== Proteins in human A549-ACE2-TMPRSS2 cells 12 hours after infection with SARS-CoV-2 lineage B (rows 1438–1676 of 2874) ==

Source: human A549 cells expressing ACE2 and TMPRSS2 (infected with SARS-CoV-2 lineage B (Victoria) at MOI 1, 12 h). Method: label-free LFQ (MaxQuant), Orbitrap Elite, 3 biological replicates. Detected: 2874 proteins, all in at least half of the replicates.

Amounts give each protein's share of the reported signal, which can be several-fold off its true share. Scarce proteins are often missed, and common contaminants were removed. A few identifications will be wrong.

ARL2 (ADP-ribosylation factor-like protein 2): 57 ppm; CHCHD3 (MICOS complex subunit MIC19): 57 ppm; VRK1 (Serine/threonine-protein kinase VRK1): 57 ppm; IMPDH1 (Inosine-5'-monophosphate dehydrogenase 1): 56 ppm; PPP5C (Serine/threonine-protein phosphatase 5): 56 ppm; SEC11A (Signal peptidase complex catalytic subunit SEC11A): 56 ppm; SF3A2 (Splicing factor 3A subunit 2): 56 ppm; CTNNBL1 (Beta-catenin-like protein 1): 56 ppm; UTP14A (U3 small nucleolar RNA-associated protein 14 homolog A): 56 ppm; UBA6 (Ubiquitin-like modifier-activating enzyme 6): 56 ppm; GIPC1 (PDZ domain-containing protein GIPC1): 56 ppm; SRI (Sorcin): 56 ppm; HEXIM1 (Protein HEXIM1): 56 ppm; CD109 (CD109 antigen): 56 ppm; MRE11 (Double-strand break repair protein MRE11): 56 ppm; HSDL2 (Hydroxysteroid dehydrogenase-like protein 2): 56 ppm; TBL3 (Transducin beta-like protein 3): 56 ppm; TUBG1/TUBG2 (Tubulin gamma-1 chain): 56 ppm; SRRM2 (Serine/arginine repetitive matrix protein 2): 55 ppm; VAMP3 (Vesicle-associated membrane protein 3): 55 ppm; DHRS7 (Dehydrogenase/reductase SDR family member 7): 55 ppm; CISD2 (CDGSH iron-sulfur domain-containing protein 2): 55 ppm; GNB1 (Guanine nucleotide-binding protein G(I)/G(S)/G(T) subunit beta-1): 55 ppm; CBR3 (Carbonyl reductase [NADPH] 3): 55 ppm; U2SURP (U2 snRNP-associated SURP motif-containing protein): 55 ppm.
SPATS2L (SPATS2-like protein): 55 ppm; PRKAR2A (cAMP-dependent protein kinase type II-alpha regulatory subunit): 55 ppm; NUDCD1 (NudC domain-containing protein 1): 55 ppm; AP3M1 (AP-3 complex subunit mu-1): 55 ppm; HNRNPH2 (Heterogeneous nuclear ribonucleoprotein H2): 54 ppm; GOLGB1 (Golgin subfamily B member 1): 54 ppm; ENAH (Protein enabled homolog): 54 ppm; XPO5 (Exportin-5): 54 ppm; H1-3 (Histone H1.3): 54 ppm; ABHD12 (Lysophosphatidylserine lipase ABHD12): 54 ppm; CNTN1 (Contactin-1): 54 ppm; PRKRA (Interferon-inducible double-stranded RNA-dependent protein kinase activator A): 54 ppm; MBOAT7 (Membrane-bound acylglycerophosphatidylinositol O-acyltransferase MBOAT7): 54 ppm; MLEC (Malectin): 54 ppm; FTL (Ferritin light chain): 54 ppm; TMEM214 (Transmembrane protein 214): 54 ppm; PBK (Lymphokine-activated killer T-cell-originated protein kinase): 54 ppm; ELP1 (Elongator complex protein 1): 54 ppm; TXNDC12 (Thioredoxin domain-containing protein 12): 53 ppm; SARS2 (Serine--tRNA ligase, mitochondrial): 53 ppm; HSD17B11 (Estradiol 17-beta-dehydrogenase 11): 53 ppm; ARPC1B (Actin-related protein 2/3 complex subunit 1B): 53 ppm; GFPT2 (Glutamine--fructose-6-phosphate aminotransferase [isomerizing] 2): 53 ppm; PLAA (Phospholipase A-2-activating protein): 53 ppm; SCAMP1 (Secretory carrier-associated membrane protein 1): 53 ppm.
GYG1 (Glycogenin-1): 53 ppm; ADPGK (ADP-dependent glucokinase): 53 ppm; PRKAR1A (cAMP-dependent protein kinase type I-alpha regulatory subunit): 53 ppm; ITGA2 (Integrin alpha-2): 53 ppm; SUMF2 (Inactive C-alpha-formylglycine-generating enzyme 2): 52 ppm; YTHDF3 (YTH domain-containing family protein 3): 52 ppm; DYNLL1 (Dynein light chain 1, cytoplasmic): 52 ppm; CAMK2D (Calcium/calmodulin-dependent protein kinase type II subunit delta): 52 ppm; MPHOSPH10 (U3 small nucleolar ribonucleoprotein protein MPP10): 52 ppm; CHCHD2/CHCHD2P9 (Coiled-coil-helix-coiled-coil-helix domain-containing protein 2): 52 ppm; POP1 (Ribonucleases P/MRP protein subunit POP1): 52 ppm; PDE12 (2',5'-phosphodiesterase 12): 52 ppm; TIPRL (TIP41-like protein): 52 ppm; PWP1 (Periodic tryptophan protein 1 homolog): 52 ppm; LLGL2 (LLGL scribble cell polarity complex component 2): 52 ppm; NTPCR (Cancer-related nucleoside-triphosphatase): 52 ppm; PPP1R12A (Protein phosphatase 1 regulatory subunit 12A): 52 ppm; NAE1 (NEDD8-activating enzyme E1 regulatory subunit): 51 ppm; LSS (Lanosterol synthase): 51 ppm; NMD3 (60S ribosomal export protein NMD3): 51 ppm; STIM1 (Stromal interaction molecule 1): 51 ppm; GLG1 (Golgi apparatus protein 1): 51 ppm; TIAL1 (Nucleolysin TIAR): 51 ppm; NUP98 (Nuclear pore complex protein Nup98-Nup96): 51 ppm; RRS1 (Ribosome biogenesis regulatory protein homolog): 51 ppm.
MRPS35 (Small ribosomal subunit protein mS35): 51 ppm; EIF2B2 (Translation initiation factor eIF2B subunit beta): 51 ppm; RIC8A (Chaperone Ric-8A): 51 ppm; TYMS (Thymidylate synthase): 51 ppm; SEC22B (Vesicle-trafficking protein SEC22b): 51 ppm; CHTOP (Chromatin target of PRMT1 protein): 51 ppm; BZW2 (eIF5-mimic protein 1): 51 ppm; NOC4L (Nucleolar complex protein 4 homolog): 50 ppm; SCCPDH (Saccharopine dehydrogenase-like oxidoreductase): 50 ppm; CALM3/CALM2/CALM1 (Calmodulin-3): 50 ppm; GAR1 (H/ACA ribonucleoprotein complex subunit 1): 50 ppm; DYNC1LI2 (Cytoplasmic dynein 1 light intermediate chain 2): 50 ppm; TAX1BP3 (Tax1-binding protein 3): 50 ppm, detected in 2 of 3; ATAD3A (ATPase family AAA domain-containing protein 3A): 50 ppm; VMP1 (Vacuole membrane protein 1): 50 ppm; OCIAD1 (OCIA domain-containing protein 1): 50 ppm; MYH14 (Myosin-14): 50 ppm; RAVER1 (Ribonucleoprotein PTB-binding 1): 50 ppm; DDX47 (Probable ATP-dependent RNA helicase DDX47): 50 ppm; HDHD5 (Haloacid dehalogenase-like hydrolase domain-containing 5): 50 ppm; DIS3 (Exosome complex exonuclease RRP44): 49 ppm; PGAM5 (Serine/threonine-protein phosphatase PGAM5, mitochondrial): 49 ppm; UTP4 (U3 small nucleolar RNA-associated protein 4 homolog): 49 ppm; BANF1 (Barrier-to-autointegration factor): 49 ppm; RCN2 (Reticulocalbin-2): 49 ppm.
RNPS1 (RNA-binding protein with serine-rich domain 1): 49 ppm; GFUS (GDP-L-fucose synthase): 49 ppm; SNRPF (Small nuclear ribonucleoprotein F): 49 ppm; GRSF1 (G-rich sequence factor 1): 49 ppm; SNW1 (SNW domain-containing protein 1): 49 ppm; DPY19L1 (Protein C-mannosyl-transferase DPY19L1): 49 ppm; MYDGF (Myeloid-derived growth factor): 49 ppm; ATP1B1 (Sodium/potassium-transporting ATPase subunit beta-1): 49 ppm; ARPC3 (Actin-related protein 2/3 complex subunit 3): 49 ppm; SKP1 (S-phase kinase-associated protein 1): 49 ppm; PDS5A (Sister chromatid cohesion protein PDS5 homolog A): 49 ppm; SUCLA2 (Succinate--CoA ligase [ADP-forming] subunit beta, mitochondrial): 49 ppm; MYO15B (Unconventional myosin-XVB): 49 ppm; SMAD2 (Mothers against decapentaplegic homolog 2): 48 ppm; IGBP1 (Immunoglobulin-binding protein 1): 48 ppm; ARHGEF10 (Rho guanine nucleotide exchange factor 10): 48 ppm; TSFM (Elongation factor Ts, mitochondrial): 48 ppm; THOC2 (THO complex subunit 2): 48 ppm; RPA2 (Replication protein A 32 kDa subunit): 48 ppm; TRNT1 (CCA tRNA nucleotidyltransferase 1, mitochondrial): 48 ppm; TOP2B (DNA topoisomerase 2-beta): 48 ppm; ATP6V1H (V-type proton ATPase subunit H): 48 ppm; DTD1 (D-aminoacyl-tRNA deacylase 1): 48 ppm; ILVBL (2-hydroxyacyl-CoA lyase 2): 48 ppm; SDF4 (45 kDa calcium-binding protein): 48 ppm.
SLTM (SAFB-like transcription modulator): 48 ppm; KPNA6/KPNA5 (Importin subunit alpha-7): 48 ppm; OXSR1 (Serine/threonine-protein kinase OSR1): 48 ppm; DHX36 (ATP-dependent DNA/RNA helicase DHX36): 48 ppm; DBI (Acyl-CoA-binding protein): 48 ppm; COPS8 (COP9 signalosome complex subunit 8): 48 ppm; PTBP3 (Polypyrimidine tract-binding protein 3): 47 ppm; GNAI3 (Guanine nucleotide-binding protein G(i) subunit alpha-3): 47 ppm; PRKCA (Protein kinase C alpha type): 47 ppm; TIMM23B/TIMM23 (Mitochondrial import inner membrane translocase subunit Tim23B): 47 ppm; NT5DC1 (5'-nucleotidase domain-containing protein 1): 47 ppm; NLE1 (Notchless protein homolog 1): 47 ppm; WDR77 (Methylosome protein WDR77): 47 ppm; PLOD1 (Procollagen-lysine,2-oxoglutarate 5-dioxygenase 1): 47 ppm; COPZ1 (Coatomer subunit zeta-1): 47 ppm; OPA1 (Dynamin-like GTPase OPA1, mitochondrial): 47 ppm; CCDC124 (Coiled-coil domain-containing protein 124): 47 ppm; SUCLG1 (Succinate--CoA ligase [ADP/GDP-forming] subunit alpha, mitochondrial): 47 ppm; MRPL37 (Large ribosomal subunit protein mL37): 47 ppm; MEAK7 (MTOR-associated protein MEAK7): 47 ppm; RTRAF (RNA transcription, translation and transport factor protein): 47 ppm; F8W031 (DUF3456 domain-containing protein): 47 ppm; NEDD8 (Ubiquitin-like protein NEDD8): 47 ppm; AQR (RNA helicase aquarius): 47 ppm; RRP1B (Ribosomal RNA processing protein 1 homolog B): 47 ppm.
RETSAT (All-trans-retinol 13,14-reductase): 47 ppm; AARSD1 (Alanyl-tRNA editing protein Aarsd1): 47 ppm; DCBLD2 (Discoidin, CUB and LCCL domain-containing protein 2): 46 ppm; NOC2L (Nucleolar complex protein 2 homolog): 46 ppm; RPRD1B (Regulation of nuclear pre-mRNA domain-containing protein 1B): 46 ppm; TIMM44 (Mitochondrial import inner membrane translocase subunit TIM44): 46 ppm; SNRNP70 (U1 small nuclear ribonucleoprotein 70 kDa): 46 ppm; NUP54 (Nucleoporin p54): 46 ppm; METTL1 (tRNA (guanine-N(7)-)-methyltransferase): 46 ppm; PACSIN2 (Protein kinase C and casein kinase substrate in neurons protein 2): 46 ppm; MOB1A/MOB1B (MOB kinase activator 1A): 46 ppm; CCDC86 (Coiled-coil domain-containing protein 86): 46 ppm; TRA2B (Transformer-2 protein homolog beta): 46 ppm; AFG3L2 (Mitochondrial inner membrane m-AAA protease component AFG3L2): 46 ppm; DHX30 (ATP-dependent RNA helicase DHX30): 46 ppm; FXR2 (RNA-binding protein FXR2): 46 ppm; CUL3 (Cullin-3): 46 ppm; POLR2A (DNA-directed RNA polymerase II subunit RPB1): 45 ppm; CEACAM5 (Cell adhesion molecule CEACAM5): 45 ppm; SYAP1 (Synapse-associated protein 1): 45 ppm; SMARCC2 (SWI/SNF complex subunit SMARCC2): 45 ppm; EIF4E (Eukaryotic translation initiation factor 4E): 45 ppm; PUS1 (Pseudouridylate synthase 1 homolog): 45 ppm; DDX23 (Probable ATP-dependent RNA helicase DDX23): 45 ppm; RBM12 (RNA-binding protein 12): 45 ppm.
RPF2 (Ribosome production factor 2 homolog): 45 ppm; PRPF40A (Pre-mRNA-processing factor 40 homolog A): 45 ppm; FN3KRP (Ketosamine-3-kinase): 45 ppm; DNAJB11 (DnaJ homolog subfamily B member 11): 45 ppm; PRPF6 (Pre-mRNA-processing factor 6): 45 ppm; GGH (Gamma-glutamyl hydrolase): 45 ppm; STK24 (Serine/threonine-protein kinase 24): 45 ppm; AGFG1 (Arf-GAP domain and FG repeat-containing protein 1): 45 ppm; UQCRB (Cytochrome b-c1 complex subunit 7): 44 ppm; HDAC1 (Histone deacetylase 1): 44 ppm; DYNLT1 (Dynein light chain Tctex-type 1): 44 ppm; AATF (Protein AATF): 44 ppm; TACC2 (Transforming acidic coiled-coil-containing protein 2): 44 ppm; MYADM (Myeloid-associated differentiation marker): 44 ppm; RPP30 (Ribonuclease P protein subunit p30): 44 ppm; UQCRFS1 (Cytochrome b-c1 complex subunit Rieske, mitochondrial): 44 ppm; MCMBP (Mini-chromosome maintenance complex-binding protein): 44 ppm; MRPS34 (Small ribosomal subunit protein mS34): 44 ppm; CSK (Tyrosine-protein kinase CSK): 44 ppm; NHERF1 (Na(+)/H(+) exchange regulatory cofactor NHE-RF1): 44 ppm; DDRGK1 (DDRGK domain-containing protein 1): 44 ppm; GRB2 (Growth factor receptor-bound protein 2): 43 ppm; CCDC6 (Coiled-coil domain-containing protein 6): 43 ppm; LBR (Delta(14)-sterol reductase LBR): 43 ppm; TM9SF2 (Transmembrane 9 superfamily member 2): 43 ppm.
VPS50 (Syndetin): 43 ppm, detected in 2 of 3; PYCR1 (Pyrroline-5-carboxylate reductase 1, mitochondrial): 43 ppm; ACSL1 (Long-chain-fatty-acid--CoA ligase 1): 43 ppm; NDUFA5 (NADH dehydrogenase [ubiquinone] 1 alpha subcomplex subunit 5): 42 ppm; WBP11 (WW domain-binding protein 11): 42 ppm; THUMPD1 (THUMP domain-containing protein 1): 42 ppm; HSPA4L (Heat shock 70 kDa protein 4L): 42 ppm; LAMTOR1 (Ragulator complex protein LAMTOR1): 42 ppm; NUP160 (Nuclear pore complex protein Nup160): 42 ppm; CARM1 (Histone-arginine methyltransferase CARM1): 42 ppm; MRPL15 (Large ribosomal subunit protein uL15m): 42 ppm; RER1 (Protein RER1): 42 ppm; PYCR3 (Pyrroline-5-carboxylate reductase 3): 42 ppm; ADI1 (Acireductone dioxygenase): 42 ppm; HEBP1 (Heme-binding protein 1): 42 ppm; SNX5 (Sorting nexin-5): 42 ppm; DCTN4 (Dynactin subunit 4): 42 ppm; NUP88 (Nuclear pore complex protein Nup88): 42 ppm; GAA (Lysosomal alpha-glucosidase): 42 ppm; SARG (Specifically androgen-regulated gene protein): 42 ppm; RBM28 (RNA-binding protein 28): 41 ppm; BYSL (Bystin): 41 ppm; LRRFIP1 (Leucine-rich repeat flightless-interacting protein 1): 41 ppm; SMNDC1 (Survival of motor neuron-related-splicing factor 30): 41 ppm; NME4 (Nucleoside diphosphate kinase, mitochondrial): 41 ppm.
TK1 (Thymidine kinase, cytosolic): 41 ppm; STUB1 (E3 ubiquitin-protein ligase CHIP): 41 ppm; NUP37 (Nucleoporin Nup37): 41 ppm; MAP2K1 (Dual specificity mitogen-activated protein kinase kinase 1): 41 ppm; RELA (Transcription factor p65): 41 ppm; DDX19B (ATP-dependent RNA helicase DDX19B): 41 ppm; PIN1 (Peptidyl-prolyl cis-trans isomerase NIMA-interacting 1): 41 ppm; CTSL (Procathepsin L): 41 ppm; FKBP2 (Peptidyl-prolyl cis-trans isomerase FKBP2): 41 ppm; ILK (Scaffold protein ILK): 40 ppm; S100A11 (Protein S100-A11): 40 ppm; PPP4C (Serine/threonine-protein phosphatase 4 catalytic subunit): 40 ppm; NIPSNAP2 (Protein NipSnap homolog 2): 40 ppm; MMS19 (MMS19 nucleotide excision repair protein homolog): 40 ppm.